# Rattus norvegicus Pax6 (Paired box protein Pax-6)

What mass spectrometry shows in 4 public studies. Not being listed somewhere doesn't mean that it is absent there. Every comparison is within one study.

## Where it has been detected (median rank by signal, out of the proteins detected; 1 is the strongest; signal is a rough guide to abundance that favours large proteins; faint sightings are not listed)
• INS-1E cells; no. 1600 of 6300 (2 studies, 1600 to 1700)
• INS-1 cells; no. 1900 of 5000 (1 study)
• INS-1 832/13 cells; no. 2000 of 3200 (1 study)

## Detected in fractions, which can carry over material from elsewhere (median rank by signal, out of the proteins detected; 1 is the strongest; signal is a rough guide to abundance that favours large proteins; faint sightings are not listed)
• INS-1E cells, nucleus; no. 670 of 9300 (1 study)
• INS-1E cells, membranes; no. 1000 of 9300 (1 study)

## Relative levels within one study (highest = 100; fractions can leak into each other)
• fractions of INS-1E cells: nucleus 100, membranes 39, whole 25, cytoplasm 4

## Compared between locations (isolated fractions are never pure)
• cytoplasm vs total lysate, in Rattus norvegicus INS-1E cells: 8.8× lower (n=3)
• nucleus vs total lysate, in Rattus norvegicus INS-1E cells: 3.8× higher (n=3)